**orf19.7304 Transmembrane protein in Candida albicans**

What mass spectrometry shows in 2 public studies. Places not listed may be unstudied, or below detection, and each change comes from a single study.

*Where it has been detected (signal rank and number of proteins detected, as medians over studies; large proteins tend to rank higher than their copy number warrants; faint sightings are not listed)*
- bone marrow-derived macrophages (Mus musculus with Candida albicans): rank 5000 of 9300 (1 study)

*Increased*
- Lee medium vs YNB minimal medium [Candida albicans SC5314 cells]: 5.1x (n=4)
- Spider medium vs YNB minimal medium [Candida albicans SC5314 cells]: 7.5x (n=4)